PADG_05109 – Phosphoglycerate mutase (2,3-diphosphoglycerate-independent) in Paracoccidioides brasiliensis

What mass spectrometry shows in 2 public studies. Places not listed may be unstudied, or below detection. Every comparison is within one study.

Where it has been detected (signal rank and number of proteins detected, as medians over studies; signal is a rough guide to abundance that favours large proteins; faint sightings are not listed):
• cultured cells  rank 290 of 1800 (1 study)
• yeast cells  rank 490 of 1200 (1 study)

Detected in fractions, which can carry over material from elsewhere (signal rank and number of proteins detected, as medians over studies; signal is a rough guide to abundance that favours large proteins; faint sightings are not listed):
• cultured cells, extracellular vesicles  rank 180 of 660 (1 study)